Rattus norvegicus Parp1 – Poly [ADP-ribose] polymerase 1

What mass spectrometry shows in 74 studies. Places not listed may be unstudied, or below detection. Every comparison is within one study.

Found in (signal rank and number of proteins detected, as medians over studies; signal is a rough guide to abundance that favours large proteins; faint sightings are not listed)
INS-1 cells — rank 150 of 5000 (1 study)
primitive heart tube — rank 200 of 7100 (1 study)
heart primordium — rank 230 of 7200 (1 study)
INS-1 832/13 cells — rank 230 of 3200 (1 study)
INS-1E cells — rank 370 of 6300 (2 studies, 160 to 580)
thymus — rank 550 of 3800 (1 study)
heart ventricle — rank 520 of 2100 (1 study)
left atrium — rank 850 of 5600 (1 study)
RCS cells — rank 660 of 3400 (1 study)
astrocytes — rank 700 of 3700 (1 study)
right atrium — rank 910 of 5700 (1 study)
spleen — rank 630 of 2600 (1 study)
cultured neuronal cells — rank 1100 of 6300 (1 study)
PC12 cells — rank 920 of 3600 (3 studies, 360 to 2100)
right ventricle — rank 1100 of 5300 (1 study)
ovary — rank 770 of 2400 (1 study)
biotube graft — rank 650 of 1600 (1 study)
oligodendrocyte precursor cells — rank 970 of 3400 (1 study)
spinal cord — rank 1300 of 6200 (3 studies, 1100 to 2300)
heart left ventricle — rank 1000 of 3400 (3 studies, 840 to 2000)
left ventricle — rank 1300 of 5400 (1 study)
testis — rank 1000 of 3000 (4 studies, 760 to 1300)
muscle — rank 710 of 1400 (1 study)
NR8383 cells — rank 1500 of 6000 (1 study)
heart — rank 1300 of 4200 (9 studies, middle half 1200 to 2100)
cardiomyocytes — rank 1100 of 3500 (4 studies, 330 to 2000)
cortical neurons — rank 1300 of 4700 (1 study)
neurointermediate lobe of pituitary — rank 2000 of 7400 (2 studies, 900 to 3000)
cardiomyocyte-neuron co-culture — rank 1100 of 2500 (1 study)
frontal cortex — rank 1900 of 6700 (1 study)
lateral septum — rank 1500 of 3800 (1 study)
liver — rank 1600 of 3400 (11 studies, middle half 1400 to 2300)
atrial cardiomyocytes — rank 1800 of 4400 (1 study)
Sertoli cells — rank 1900 of 4400 (1 study)
spermatids — rank 1900 of 4200 (1 study)
submandibular gland — rank 2000 of 4700 (1 study)
prostate — rank 1900 of 3900 (1 study)
lung — rank 2200 of 5100 (3 studies, 1400 to 4400)
brain — rank 2300 of 5700 (2 studies, 1600 to 3000)
bone marrow mesenchymal stromal cells — rank 2700 of 7300 (1 study)
spermatocytes — rank 2100 of 4300 (1 study)
kidney — rank 2300 of 5100 (5 studies, 1600 to 3200)
glomerulus — rank 2600 of 6200 (1 study)
skeletal muscle — rank 2000 of 3400 (1 study)
kidney tubules — rank 2700 of 5900 (1 study)
cerebellum molecular layer — rank 2900 of 5100 (1 study)
cerebellar white matter — rank 2800 of 4900 (1 study)
trigeminal ganglion — rank 2800 of 4800 (1 study)
hippocampus — rank 4000 of 8000 (3 studies, 2100 to 4500)

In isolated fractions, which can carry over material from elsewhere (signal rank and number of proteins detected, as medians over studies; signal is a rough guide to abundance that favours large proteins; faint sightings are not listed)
INS-1E cells, membranes — rank 180 of 9300 (1 study)
spermatids, manchette — rank 130 of 1700 (1 study)
PC12 cells, culture medium — rank 450 of 1900 (1 study)
INS-1E cells, nucleus — rank 1700 of 9300 (1 study)
L6 myoblasts, membranes — rank 1700 of 6200 (1 study)

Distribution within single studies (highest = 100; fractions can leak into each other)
spleen 100, testis 94, heart 31, liver 26, down to brain 11
testis 100, skeletal muscle 37, lung 37, kidney 30
angiotumoroids 100, tumor cell spheroids 64, microvascular fragment spheroids 39
fractions of INS-1E cells: membranes 100, whole 27, nucleus 10, cytoplasm 1

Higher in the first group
angiotumoroids of primary rat breast tumor cells co-cultured with adipose-derived microvascular fragments in low-attachment culture vs spheroids of rat adipose-derived microvascular fragments grown in low-attachment culture | angiotumoroid (tumor cells plus microvascular fragments) vs microvascular fragment spheroid | 2.4-fold (n=4)
right cerebral cortex of adult rats | MCAO with 7 days reperfusion vs sham | 2.5-fold (n=4)

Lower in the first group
primary neonatal rat cardiomyocytes | iRucaparib-AP5 vs DMSO | 3.5-fold (n=2)
primary neonatal rat cardiomyocytes | iRucaparib-AP6 vs DMSO | 3.2-fold (n=2)
neonatal rat ventricular myocytes in culture | Tbx18 transduction vs GFP transduction | 1.5-fold (n=5)

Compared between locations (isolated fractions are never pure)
Rattus norvegicus | cardiac fibroblasts vs cardiomyocytes | 2-fold lower (n=3)
femoral bone tissue of rats | defect callus with scaffold vs contralateral bone, non-diabetic rats, 21 days | 1.4-fold lower (n=4)
femoral bone tissue of rats | defect callus with scaffold vs contralateral bone, diabetic rats, 21 days | 1.3-fold lower (n=4)
Rattus norvegicus INS-1E cells | cytoplasm vs total lysate | 21-fold lower (n=3)
Rattus norvegicus INS-1E cells | membrane fraction vs total lysate | 2.9-fold higher (n=3)
Rattus norvegicus INS-1E cells | nucleus vs total lysate | 3-fold lower (n=3)
heart tissue of rats | left atrium vs left ventricle | 1.6-fold higher (n=3)
Rattus norvegicus | skeletal muscle vs liver, both fresh frozen | 4.2-fold higher (n=4)
Rattus norvegicus | testis vs liver, both fresh frozen | 3.2-fold higher (n=4)
Rattus norvegicus | testis vs kidney | 3.4-fold higher (n=4)
Rattus norvegicus | testis vs liver | 2.8-fold higher (n=3)